Triticum aestivum TUBA-5D (Tubulin alpha chain)

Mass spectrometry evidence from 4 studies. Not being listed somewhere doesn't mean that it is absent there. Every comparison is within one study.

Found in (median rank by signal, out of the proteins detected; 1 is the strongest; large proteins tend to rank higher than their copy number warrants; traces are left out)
  starchy endosperm [#300 of 830 (1 study)]
  aleurone [#370 of 810 (1 study)]
  endosperm transfer cells [#430 of 900 (1 study)]
  sub-aleurone [#430 of 710 (1 study)]
  leaf [#1700 of 4100 (1 study)]
  wheat flour [#1300 of 1900 (1 study)]
  root [#3000 of 6100 (1 study)]